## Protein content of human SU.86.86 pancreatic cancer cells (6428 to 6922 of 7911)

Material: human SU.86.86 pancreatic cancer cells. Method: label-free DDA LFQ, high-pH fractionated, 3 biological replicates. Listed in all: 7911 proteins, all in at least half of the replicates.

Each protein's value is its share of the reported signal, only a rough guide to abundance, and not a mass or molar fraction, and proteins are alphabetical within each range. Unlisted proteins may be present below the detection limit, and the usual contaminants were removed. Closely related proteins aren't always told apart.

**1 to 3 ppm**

| Gene | Protein |
| --- | --- |
| ABCC5 | ATP-binding cassette sub-family C member 5 |
| ABHD3 | Phospholipase ABHD3 |
| ABRACL | Costars family protein ABRACL |
| ADNP2 | Activity-dependent neuroprotector homeobox protein 2 |
| ADPRH | ADP-ribosylhydrolase ARH1 |
| ADRB2 | Beta-2 adrenergic receptor |
| AGAP1 | Arf-GAP with GTPase, ANK repeat and PH domain-containing protein 1 |
| AGO1 | Protein argonaute-1 |
| AHCYL2 | Adenosylhomocysteinase 3 |
| AIRIM | AFG2-interacting ribosome maturation factor |
| AKIRIN2 | Akirin-2 |
| ALKBH1 | Nucleic acid dioxygenase ALKBH1 |
| ALKBH7 | Alpha-ketoglutarate-dependent dioxygenase alkB homolog 7, mitochondrial |
| AMDHD2 | N-acetylglucosamine-6-phosphate deacetylase |
| ANKRD24 | Ankyrin repeat domain-containing protein 24 |
| ANKRD52 | Serine/threonine-protein phosphatase 6 regulatory ankyrin repeat subunit C |
| ANTKMT | Adenine nucleotide translocase lysine N-methyltransferase |
| AP3M2 | AP-3 complex subunit mu-2 |
| AP5Z1 | AP-5 complex subunit zeta-1 |
| APC | Adenomatous polyposis coli protein |
| ARB2A | Cotranscriptional regulator ARB2A |
| ARHGAP10 | Rho GTPase-activating protein 10 |
| ARHGAP26 | Rho GTPase-activating protein 26 |
| ARHGAP32 | Rho GTPase-activating protein 32 |
| ARHGEF26 | Rho guanine nucleotide exchange factor 26 |
| ARHGEF3 | Rho guanine nucleotide exchange factor 3 |
| ARL10 | ADP-ribosylation factor-like protein 10 |
| ARL2BP | ADP-ribosylation factor-like protein 2-binding protein |
| ARL5B | ADP-ribosylation factor-like protein 5B |
| ARMH3 | Armadillo-like helical domain-containing protein 3 |
| ARSJ | Arylsulfatase J |
| ARV1 | Protein ARV1 |
| ASB7 | Ankyrin repeat and SOCS box protein 7 |
| ASB9 | Ankyrin repeat and SOCS box protein 9 |
| ASXL2 | Putative Polycomb group protein ASXL2 |
| ATG101 | Autophagy-related protein 101 |
| ATP6V0D2 | V-type proton ATPase subunit d 2 |
| ATRAID | All-trans retinoic acid-induced differentiation factor |
| BAHD1 | Bromo adjacent homology domain-containing 1 protein |
| BCL2 | Apoptosis regulator Bcl-2 |
| BCLAF3 | BCLAF1 and THRAP3 family member 3 |
| BFAR | Bifunctional apoptosis regulator |
| BHLHE40 | Class E basic helix-loop-helix protein 40 |
| BLOC1S2 | Biogenesis of lysosome-related organelles complex 1 subunit 2 |
| BORCS5 | BLOC-1-related complex subunit 5 |
| BPGM | Bisphosphoglycerate mutase |
| BRCA2 | Breast cancer type 2 susceptibility protein |
| BRF1 | Transcription factor IIIB 90 kDa subunit |
| BRPF3 | Bromodomain and PHD finger-containing protein 3 |
| BTD | Biotinidase |
| C15orf40 | UPF0235 protein C15orf40 |
| C2orf72 | Uncharacterized protein C2orf72 |
| C3orf33 | Protein C3orf33 |
| C3orf38 | Uncharacterized protein C3orf38 |
| CADPS | Calcium-dependent secretion activator 1 |
| CAMSAP2 | Calmodulin-regulated spectrin-associated protein 2 |
| CAP2 | Adenylyl cyclase-associated protein 2 |
| CARMIL1 | F-actin-uncapping protein LRRC16A |
| CASP7 | Caspase-7 |
| CCDC174 | Coiled-coil domain-containing protein 174 |
| CCDC88A | Girdin |
| CCDC9 | Coiled-coil domain-containing protein 9 |
| CCNDBP1 | Cyclin-D1-binding protein 1 |
| CD320 | CD320 antigen |
| CD58 | Lymphocyte function-associated antigen 3 |
| CD99 | CD99 antigen |
| CDC25B | M-phase inducer phosphatase 2 |
| CDC42EP3 | Cdc42 effector protein 3 |
| CDC42SE1 | CDC42 small effector protein 1 |
| CDK18 | Cyclin-dependent kinase 18 |
| CDK2AP1/CDK2AP2 | Cyclin-dependent kinase 2-associated protein 1 |
| CDK5RAP2 | CDK5 regulatory subunit-associated protein 2 |
| CDK8 | Cyclin-dependent kinase 8 |
| CDKN2AIPNL | CDKN2AIP N-terminal-like protein |
| CDON | Cell adhesion molecule-related/down-regulated by oncogenes |
| CDT1 | DNA replication factor Cdt1 |
| CEBPD | CCAAT/enhancer-binding protein delta |
| CENPI | Centromere protein I |
| CENPM | Centromere protein M |
| CENPN | Centromere protein N |
| CENPVL3/CENPVL2/CENPVL1 | Centromere protein V-like protein 3 |
| CEP20 | Centrosomal protein 20 |
| CEP290 | Centrosomal protein of 290 kDa |
| CEP41 | Centrosomal protein of 41 kDa |
| CEP95 | Centrosomal protein of 95 kDa |
| CERCAM | Inactive glycosyltransferase 25 family member 3 |
| CHD9 | Chromodomain-helicase-DNA-binding protein 9 |
| CHMP2B | Charged multivesicular body protein 2b |
| CHMP7 | Charged multivesicular body protein 7 |
| CHPT1 | Cholinephosphotransferase 1 |
| CHURC1 | Protein Churchill |
| CLK1 | Dual specificity protein kinase CLK1 |
| CLK4 | Dual specificity protein kinase CLK4 |
| CLSTN2 | Calsyntenin-2 |
| CMC2 | COX assembly mitochondrial protein 2 homolog |
| CNOT6 | CCR4-NOT transcription complex subunit 6 |
| CNOT8 | CCR4-NOT transcription complex subunit 8 |
| COP1 | E3 ubiquitin-protein ligase COP1 |
| COX11 | Cytochrome c oxidase assembly protein COX11, mitochondrial |
| CRCP | DNA-directed RNA polymerase III subunit RPC9 |
| CSNK1E | Casein kinase I isoform epsilon |
| CSNK1G1 | Casein kinase I isoform gamma-1 |
| CTDSP2 | Carboxy-terminal domain RNA polymerase II polypeptide A small phosphatase 2 |
| CTSV | Cathepsin L2 |
| CUL9 | Cullin-9 |
| CUTC | Copper homeostasis protein cutC homolog |
| CYBRD1 | Plasma membrane ascorbate-dependent reductase CYBRD1 |
| CYP27A1 | Sterol 26-hydroxylase, mitochondrial |
| CYP27B1 | 25-hydroxyvitamin D-1 alpha hydroxylase, mitochondrial |
| CYP4F11 | Cytochrome P450 4F11 |
| DAB2IP | Disabled homolog 2-interacting protein |
| DCAF10 | DDB1- and CUL4-associated factor 10 |
| DGCR6/DGCR6L | Protein DGCR6 |
| DIAPH2 | Protein diaphanous homolog 2 |
| DMD | Dystrophin |
| DNAJC14 | DnaJ homolog subfamily C member 14 |
| DNAJC21 | DnaJ homolog subfamily C member 21 |
| DNAJC30 | DnaJ homolog subfamily C member 30, mitochondrial |
| DNER | Delta and Notch-like epidermal growth factor-related receptor |
| DNMT3B | DNA (cytosine-5)-methyltransferase 3B |
| DOCK4 | Dedicator of cytokinesis protein 4 |
| DOLPP1 | Dolichyldiphosphatase 1 |
| DTWD1 | tRNA-uridine aminocarboxypropyltransferase 1 |
| DUS1L | tRNA-dihydrouridine(16/17) synthase [NAD(P)(+)]-like |
| EAF1 | ELL-associated factor 1 |
| EAPP | E2F-associated phosphoprotein |
| ECD | Protein ecdysoneless homolog |
| EDEM2 | ER degradation-enhancing alpha-mannosidase-like protein 2 |
| EEIG2 | EEIG family member 2 |
| EFR3B | Protein EFR3 homolog B |
| ELF3 | ETS-related transcription factor Elf-3 |
| ELFN2 | Protein phosphatase 1 regulatory subunit 29 |
| ELL2 | RNA polymerase II elongation factor ELL2 |
| ELP6 | Elongator complex protein 6 |
| EME1 | Structure-specific endonuclease subunit EME1 |
| ENDOG | Endonuclease G, mitochondrial |
| EPHB3 | Ephrin type-B receptor 3 |
| ERBB2 | Receptor tyrosine-protein kinase erbB-2 |
| ERCC6L | DNA excision repair protein ERCC-6-like |
| ERO1B | ERO1-like protein beta |
| ESCO2 | N-acetyltransferase ESCO2 |
| ESPL1 | Separin |
| EXT1 | Exostosin-1 |
| EXTL3 | Exostosin-like 3 |
| EZH1 | Histone-lysine N-methyltransferase EZH1 |
| F8A1 | 40-kDa huntingtin-associated protein |
| FADS3 | Fatty acid desaturase 3 |
| FAM76A | Protein FAM76A |
| FANCA | Fanconi anemia group A protein |
| FASTKD3 | FAST kinase domain-containing protein 3, mitochondrial |
| FBXO21 | F-box only protein 21 |
| FBXO3 | F-box only protein 3 |
| FCGRT | IgG receptor FcRn large subunit p51 |
| FDX2 | Ferredoxin-2, mitochondrial |
| FGD6 | FYVE, RhoGEF and PH domain-containing protein 6 |
| FHIP1B | FHF complex subunit HOOK-interacting protein 1B |
| FIBCD1 | Fibrinogen C domain-containing protein 1 |
| FICD | Protein adenylyltransferase FICD |
| FIG4 | Polyphosphoinositide phosphatase |
| FILIP1L | Filamin A-interacting protein 1-like |
| FITM2 | Acyl-coenzyme A diphosphatase FITM2 |
| FLRT3 | Leucine-rich repeat transmembrane protein FLRT3 |
| FOXJ3 | Forkhead box protein J3 |
| FRRS1 | Ferric-chelate reductase 1 |
| FUNDC1 | FUN14 domain-containing protein 1 |
| FZD7 | Frizzled-7 |
| FZR1 | Fizzy-related protein homolog |
| GATA4 | Transcription factor GATA-4 |
| GATA6 | Transcription factor GATA-6 |
| GBA2 | Non-lysosomal glucosylceramidase |
| GBP2 | Guanylate-binding protein 2 |
| GBP4 | Guanylate-binding protein 4 |
| GDE1 | Glycerophosphodiester phosphodiesterase 1 |
| GEMIN7 | Gem-associated protein 7 |
| GGA3 | ADP-ribosylation factor-binding protein GGA3 |
| GK/GK3 | Glycerol kinase |
| GLIPR2 | Golgi-associated plant pathogenesis-related protein 1 |
| GNA12 | Guanine nucleotide-binding protein subunit alpha-12 |
| GPAM | Glycerol-3-phosphate acyltransferase 1, mitochondrial |
| GPN3 | GPN-loop GTPase 3 |
| GPR108 | Protein GPR108 |
| GPSM2 | G-protein-signaling modulator 2 |
| H2AB2/H2AB1 | Histone H2A-Bbd type 2/3 |
| HDAC6 | Protein deacetylase HDAC6 |
| HEG1 | Protein HEG homolog 1 |
| HERPUD1 | Homocysteine-responsive endoplasmic reticulum-resident ubiquitin-like domain member 1 protein |
| HLCS | Biotin--protein ligase |
| HOMEZ | Homeobox and leucine zipper protein Homez |
| HSD17B2 | 17-beta-hydroxysteroid dehydrogenase type 2 |
| ICA1 | Islet cell autoantigen 1 |
| ICAM5 | Intercellular adhesion molecule 5 |
| ID1 | DNA-binding protein inhibitor ID-1 |
| IER3IP1 | Immediate early response 3-interacting protein 1 |
| IFI44 | Interferon-induced protein 44 |
| IFRD2 | Interferon-related developmental regulator 2 |
| IL18R1 | Interleukin-18 receptor 1 |
| ING1 | Inhibitor of growth protein 1 |
| ING2 | Inhibitor of growth protein 2 |
| ISCA1 | Iron-sulfur cluster assembly 1 homolog, mitochondrial |
| ITFG2 | KICSTOR complex protein ITFG2 |
| ITGA4 | Integrin alpha-4 |
| ITGBL1 | Integrin beta-like protein 1 |
| JADE2 | E3 ubiquitin-protein ligase Jade-2 |
| JAK2 | Tyrosine-protein kinase JAK2 |
| KAT14 | Cysteine-rich protein 2-binding protein |
| KCTD9 | BTB/POZ domain-containing protein KCTD9 |
| KDM3A | Lysine-specific demethylase 3A |
| KDM4A | Lysine-specific demethylase 4A |
| KIAA1191 | Putative monooxygenase p33MONOX |
| KIF1B | Kinesin-like protein KIF1B |
| KIF1C | Kinesin-like protein KIF1C |
| KIF5C | Kinesin heavy chain isoform 5C |
| KIFAP3 | Kinesin-associated protein 3 |
| KIFC3 | Kinesin-like protein KIFC3 |
| KLHDC10 | Kelch domain-containing protein 10 |
| KLHDC4 | Kelch domain-containing protein 4 |
| LAGE3 | EKC/KEOPS complex subunit LAGE3 |
| LAMP3 | Lysosome-associated membrane glycoprotein 3 |
| LARP1B | La-related protein 1B |
| LATS1 | Serine/threonine-protein kinase LATS1 |
| LCOR | Ligand-dependent corepressor |
| LENG9 | Leukocyte receptor cluster member 9 |
| LIF | Leukemia inhibitory factor |
| LIFR | Leukemia inhibitory factor receptor |
| LPL | Lipoprotein lipase |
| LRIG2 | Leucine-rich repeats and immunoglobulin-like domains protein 2 |
| LYRM2 | LYR motif-containing protein 2 |
| LYSET | Lysosomal enzyme trafficking factor |
| LZTR1 | Leucine-zipper-like transcriptional regulator 1 |
| MAD2L1BP | MAD2L1-binding protein |
| MAGEB2 | Melanoma-associated antigen B2 |
| MAGED1 | Melanoma-associated antigen D1 |
| MAML1 | Mastermind-like protein 1 |
| MAP2K7 | Dual specificity mitogen-activated protein kinase kinase 7 |
| MAP4K1 | Mitogen-activated protein kinase kinase kinase kinase 1 |
| MAP4K2 | Mitogen-activated protein kinase kinase kinase kinase 2 |
| MAPK11 | Mitogen-activated protein kinase 11 |
| MAPKAP1 | Target of rapamycin complex 2 subunit MAPKAP1 |
| MCEE | Methylmalonyl-CoA epimerase, mitochondrial |
| MCOLN1 | Mucolipin-1 |
| METTL26 | Methyltransferase-like 26 |
| MFAP3 | Microfibril-associated glycoprotein 3 |
| MFSD8 | Major facilitator superfamily domain-containing protein 8 |
| MINK1 | Misshapen-like kinase 1 |
| MKS1 | Tectonic-like complex member MKS1 |
| MOCS1 | Molybdenum cofactor biosynthesis protein 1 |
| MORC4 | MORC family CW-type zinc finger protein 4 |
| MROH6 | Maestro heat-like repeat-containing protein family member 6 |
| MSANTD4 | Myb/SANT-like DNA-binding domain-containing protein 4 |
| MSL2 | E3 ubiquitin-protein ligase MSL2 |
| MT-ATP8 | ATP synthase F(0) complex subunit 8 |
| MT-CYB | Cytochrome b |
| MTCL3 | Microtubule cross-linking factor 3 |
| MTFMT | Methionyl-tRNA formyltransferase, mitochondrial |
| MTFR2 | Mitochondrial fission regulator 2 |
| MTMR10 | Myotubularin-related protein 10 |
| MTRR | Methionine synthase reductase |
| MUC5B | Mucin-5B |
| MVB12A | Multivesicular body subunit 12A |
| MYO9B | Unconventional myosin-IXb |
| MYSM1 | Deubiquitinase MYSM1 |
| MZT2A | Mitotic-spindle organizing protein 2A |
| NAA40 | N-alpha-acetyltransferase 40 |
| NAB1 | NGFI-A-binding protein 1 |
| NACC2 | Nucleus accumbens-associated protein 2 |
| NAGPA | N-acetylglucosamine-1-phosphodiester alpha-N-acetylglucosaminidase |
| NAGS | N-acetylglutamate synthase, mitochondrial |
| NBR1 | Next to BRCA1 gene 1 protein |
| NCKIPSD | NCK-interacting protein with SH3 domain |
| NCOA1 | Nuclear receptor coactivator 1 |
| NFKBIZ | NF-kappa-B inhibitor zeta |
| NME6 | Nucleoside diphosphate kinase 6 |
| NMRAL1 | NmrA-like family domain-containing protein 1 |
| NOMO1 | BOS complex subunit NOMO1 |
| NRXN1 | Neurexin-1 |
| NYNRIN | Protein NYNRIN |
| OGFRL1 | Opioid growth factor receptor-like protein 1 |
| OIP5 | Protein Mis18-beta |
| OPTN | Optineurin |
| ORMDL3 | ORM1-like protein 3 |
| OXNAD1 | Oxidoreductase NAD-binding domain-containing protein 1 |
| PAFAH2 | Platelet-activating factor acetylhydrolase 2, cytoplasmic |
| PALD1 | Paladin |
| PAN2 | PAN2-PAN3 deadenylation complex catalytic subunit PAN2 |
| PANK4 | 4'-phosphopantetheine phosphatase |
| PAX5 | Paired box protein Pax-5 |
| PAX6 | Paired box protein Pax-6 |
| PBX2 | Pre-B-cell leukemia transcription factor 2 |
| PCDH15 | Protocadherin-15 |
| PCGF1 | Polycomb group RING finger protein 1 |
| PDCD2 | Programmed cell death protein 2 |
| PDSS1 | All trans-polyprenyl-diphosphate synthase PDSS1 |
| PEAR1 | Platelet endothelial aggregation receptor 1 |
| PEX26 | Peroxisome assembly protein 26 |
| PEX5 | Peroxisomal targeting signal 1 receptor |
| PGS1 | CDP-diacylglycerol--glycerol-3-phosphate 3-phosphatidyltransferase, mitochondrial |
| PHF20 | PHD finger protein 20 |
| PHF8 | Histone lysine demethylase PHF8 |
| PHLDA1 | Pleckstrin homology-like domain family A member 1 |
| PIAS1 | E3 SUMO-protein ligase PIAS1 |
| PIAS2 | E3 SUMO-protein ligase PIAS2 |
| PICK1 | PRKCA-binding protein |
| PIGX | GPI alpha-1,4-mannosyltransferase I, stabilizing subunit |
| PIK3CA | Phosphatidylinositol 4,5-bisphosphate 3-kinase catalytic subunit alpha isoform |
| PIK3R1 | Phosphatidylinositol 3-kinase regulatory subunit alpha |
| PIM1 | Serine/threonine-protein kinase pim-1 |
| PIMREG | Protein PIMREG |
| PIN4 | Peptidyl-prolyl cis-trans isomerase NIMA-interacting 4 |
| PJA2 | E3 ubiquitin-protein ligase Praja-2 |
| PKNOX1 | Homeobox protein PKNOX1 |
| PLCG2 | 1-phosphatidylinositol 4,5-bisphosphate phosphodiesterase gamma-2 |
| PLD6 | Mitochondrial cardiolipin hydrolase |
| PLEKHH3 | Pleckstrin homology domain-containing family H member 3 |
| PLEKHM2 | Pleckstrin homology domain-containing family M member 2 |
| PLPP1 | Phospholipid phosphatase 1 |
| PLTP | Phospholipid transfer protein |
| PLXNB1 | Plexin-B1 |
| POLR1H | DNA-directed RNA polymerase I subunit RPA12 |
| PPM1H | Protein phosphatase 1H |
| PPP1R13B | Apoptosis-stimulating of p53 protein 1 |
| PPP1R37 | Protein phosphatase 1 regulatory subunit 37 |
| PPP1R3D | Protein phosphatase 1 regulatory subunit 3D |
| PRDM15 | PR domain zinc finger protein 15 |
| PRKCE | Protein kinase C epsilon type |
| PRXL2B | Prostamide/prostaglandin F synthase |
| PRXL2C | Peroxiredoxin-like 2C |
| PTCD2 | Pentatricopeptide repeat-containing protein 2, mitochondrial |
| PTRH1 | Peptidyl-tRNA hydrolase |
| PUDP | Pseudouridine-5'-phosphatase |
| PUS3 | tRNA pseudouridine(38/39) synthase |
| PXMP4 | Peroxisomal membrane protein 4 |
| RABGAP1L | Rab GTPase-activating protein 1-like |
| RAD51 | DNA repair protein RAD51 homolog 1 |
| RAD54L2 | Helicase ARIP4 |
| RAD9A | Cell cycle checkpoint control protein RAD9A |
| RANBP6 | Ran-binding protein 6 |
| RBFA | Putative ribosome-binding factor A, mitochondrial |
| RFFL | E3 ubiquitin-protein ligase rififylin |
| RFWD3 | E3 ubiquitin-protein ligase RFWD3 |
| RFX2 | DNA-binding protein RFX2 |
| RGS10 | Regulator of G-protein signaling 10 |
| RGS19 | Regulator of G-protein signaling 19 |
| RIOK1 | Serine/threonine-protein kinase RIO1 |
| RMI1 | RecQ-mediated genome instability protein 1 |
| RNF10 | E3 ubiquitin-protein ligase RNF10 |
| RNF113A | E3 ubiquitin-protein ligase RNF113A |
| RNF121 | E3 ubiquitin ligase RNF121 |
| RNF181 | E3 ubiquitin-protein ligase RNF181 |
| RNF26 | E3 ubiquitin-protein ligase RNF26 |
| RNF7 | RING-box protein 2 |
| RP9 | Retinitis pigmentosa 9 protein |
| RPP14 | Ribonuclease P protein subunit p14 |
| RSL24D1 | Probable ribosome biogenesis protein RLP24 |
| RTL8C/RTL8B | Retrotransposon Gag-like protein 8C |
| RUFY2 | RUN and FYVE domain-containing protein 2 |
| RWDD1 | RWD domain-containing protein 1 |
| RWDD4 | RWD domain-containing protein 4 |
| RXRA | Retinoic acid receptor RXR-alpha |
| S100A9 | Protein S100-A9 |
| SAMD4A | Protein Smaug homolog 1 |
| SAMD9L | Sterile alpha motif domain-containing protein 9-like |
| SAV1 | Protein salvador homolog 1 |
| SC5D | Lathosterol oxidase |
| SCAP | Sterol regulatory element-binding protein cleavage-activating protein |
| SCAPER | S phase cyclin A-associated protein in the endoplasmic reticulum |
| SCD5 | Stearoyl-CoA desaturase 5 |
| SCRN2 | Secernin-2 |
| SDHAF3 | Succinate dehydrogenase assembly factor 3, mitochondrial |
| SEC14L2 | SEC14-like protein 2 |
| SENP1 | Sentrin-specific protease 1 |
| SENP5 | Sentrin-specific protease 5 |
| SERF2 | Small EDRK-rich factor 2 |
| SFR1 | Swi5-dependent recombination DNA repair protein 1 homolog |
| SFXN5 | Sideroflexin-5 |
| SGCE | Epsilon-sarcoglycan |
| SGPP2 | Sphingosine-1-phosphate phosphatase 2 |
| SHANK2 | SH3 and multiple ankyrin repeat domains protein 2 |
| SHARPIN | Sharpin |
| SHB | SH2 domain-containing adapter protein B |
| SKA3 | Spindle and kinetochore-associated protein 3 |
| SLC18B1 | MFS-type transporter SLC18B1 |
| SLC25A35 | Solute carrier family 25 member 35 |
| SLC25A44 | Solute carrier family 25 member 44 |
| SLC27A1 | Long-chain fatty acid transport protein 1 |
| SLC2A13 | Proton myo-inositol cotransporter |
| SLC35B1 | Solute carrier family 35 member B1 |
| SLC38A9 | Neutral amino acid transporter 9 |
| SLC45A4 | Solute carrier family 45 member 4 |
| SLC9A8 | Sodium/hydrogen exchanger 8 |
| SLX4 | Structure-specific endonuclease subunit SLX4 |
| SMCR8 | Guanine nucleotide exchange protein SMCR8 |
| SMDT1 | Essential MCU regulator, mitochondrial |
| SOX15 | Transcription factor SOX-15 |
| SOX17 | Transcription factor SOX-17 |
| SP140L | Nuclear body protein SP140-like protein |
| SP2 | Transcription factor Sp2 |
| SPG11 | Spatacsin |
| SPIRE1 | Protein spire homolog 1 |
| SPRED1 | Sprouty-related, EVH1 domain-containing protein 1 |
| SPRY2 | Protein sprouty homolog 2 |
| SPTBN4 | Spectrin beta chain, non-erythrocytic 4 |
| SREBF1 | Sterol regulatory element-binding protein 1 |
| SSH3 | Protein phosphatase Slingshot homolog 3 |
| STARD3 | StAR-related lipid transfer protein 3 |
| STK17B | Serine/threonine-protein kinase 17B |
| STK38L | Serine/threonine-protein kinase 38-like |
| STX2 | Syntaxin-2 |
| STYK1 | Tyrosine-protein kinase STYK1 |
| SUGCT | Succinyl-CoA:glutarate CoA-transferase |
| SULF2 | Extracellular sulfatase Sulf-2 |
| SUMF1 | Formylglycine-generating enzyme |
| SUOX | Sulfite oxidase, mitochondrial |
| SUV39H2 | Histone-lysine N-methyltransferase SUV39H2 |
| SYNE1 | Nesprin-1 |
| SYNE4 | Nesprin-4 |
| TAF12 | Transcription initiation factor TFIID subunit 12 |
| TAF3 | Transcription initiation factor TFIID subunit 3 |
| TBC1D20 | TBC1 domain family member 20 |
| TCEAL4 | Transcription elongation factor A protein-like 4 |
| TCF7L2 | Transcription factor 7-like 2 |
| TCN1 | Transcobalamin-1 |
| TDP2 | Tyrosyl-DNA phosphodiesterase 2 |
| TEAD4 | Transcriptional enhancer factor TEF-3 |
| TENM4 | Teneurin-4 |
| TENT2 | Poly(A) RNA polymerase GLD2 |
| TERF1 | Telomeric repeat-binding factor 1 |
| TGFBR3 | Transforming growth factor beta receptor type 3 |
| TIMM17B | Mitochondrial import inner membrane translocase subunit Tim17-B |
| TIMP3 | Metalloproteinase inhibitor 3 |
| TM2D3 | TM2 domain-containing protein 3 |
| TMEM120A | Transmembrane protein 120A |
| TMEM177 | Transmembrane protein 177 |
| TMEM184B | Transmembrane protein 184B |
| TMEM50B | Transmembrane protein 50B |
| TMPRSS11E | Transmembrane protease serine 11E |
| TMT1B | Thiol S-methyltransferase TMT1B |
| TNFAIP3 | Tumor necrosis factor alpha-induced protein 3 |
| TNFAIP8 | Tumor necrosis factor alpha-induced protein 8 |
| TNFRSF1A | Tumor necrosis factor receptor superfamily member 1A |
| TNPO2 | Transportin-2 |
| TNRC6A | Trinucleotide repeat-containing gene 6A protein |
| TOR2A | Torsin-2A |
| TRAPPC13 | Trafficking protein particle complex subunit 13 |
| TREX1 | Three-prime repair exonuclease 1 |
| TRHDE | Thyrotropin-releasing hormone-degrading ectoenzyme |
| TRIM14 | Tripartite motif-containing protein 14 |
| TRIM41 | E3 ubiquitin-protein ligase TRIM41 |
| TRIM65 | E3 ubiquitin-protein ligase TRIM65 |
| TRNAU1AP | tRNA selenocysteine 1-associated protein 1 |
| TSC2 | Tuberin |
| TSPAN4 | Tetraspanin-4 |
| TSR3 | 18S rRNA aminocarboxypropyltransferase |
| TUBA8 | Tubulin alpha-8 chain |
| TUT4 | Terminal uridylyltransferase 4 |
| TUT7 | Terminal uridylyltransferase 7 |
| TVP23C | Golgi apparatus membrane protein TVP23 homolog C |
| TXNIP | Thioredoxin-interacting protein |
| TYW5 | tRNA wybutosine-synthesizing protein 5 |
| UAP1L1 | UDP-N-acetylhexosamine pyrophosphorylase-like protein 1 |
| UBE2R2 | Ubiquitin-conjugating enzyme E2 R2 |
| UBN2 | Ubinuclein-2 |
| UGT1A10/UGT1A8/UGT1A7/… | UDP-glucuronosyltransferase 1A10 |
| ULK3 | Serine/threonine-protein kinase ULK3 |
| USF1 | Upstream stimulatory factor 1 |
| USP42 | Ubiquitin carboxyl-terminal hydrolase 42 |
| USP6NL | USP6 N-terminal-like protein |
| VASN | Vasorin |
| VAV2 | Guanine nucleotide exchange factor VAV2 |
| VAV3 | Guanine nucleotide exchange factor VAV3 |
| VPS25 | Vacuolar protein-sorting-associated protein 25 |
| VSTM2L | V-set and transmembrane domain-containing protein 2-like protein |
| VSTM4 | V-set and transmembrane domain-containing protein 4 |
| WBP2 | WW domain-binding protein 2 |
| WDFY3 | WD repeat and FYVE domain-containing protein 3 |
| WDR37 | WD repeat-containing protein 37 |
| WDR44 | WD repeat-containing protein 44 |
| WNK3 | Serine/threonine-protein kinase WNK3 |
| WWTR1 | WW domain-containing transcription regulator protein 1 |
| XYLT2 | Xylosyltransferase 2 |
| YY2 | Transcription factor YY2 |
| ZBED4 | Zinc finger BED domain-containing protein 4 |
| ZBTB1 | Zinc finger and BTB domain-containing protein 1 |
| ZBTB20 | Zinc finger and BTB domain-containing protein 20 |
| ZBTB21 | Zinc finger and BTB domain-containing protein 21 |
| ZBTB9 | Zinc finger and BTB domain-containing protein 9 |
| ZCRB1 | Zinc finger CCHC-type and RNA-binding motif-containing protein 1 |
| ZG16B | Pancreatic adenocarcinoma up-regulated factor |
| ZHX3 | Zinc fingers and homeoboxes protein 3 |
| ZNF114 | Zinc finger protein 114 |
| ZNF131 | Zinc finger protein 131 |
| ZNF277 | Zinc finger protein 277 |
| ZNF346 | Zinc finger protein 346 |
| ZNF724 | Zinc finger protein 724 |
| ZWINT | Outer kinetochore KNL1 complex subunit ZWINT |
| ZZZ3 | ZZ-type zinc finger-containing protein 3 |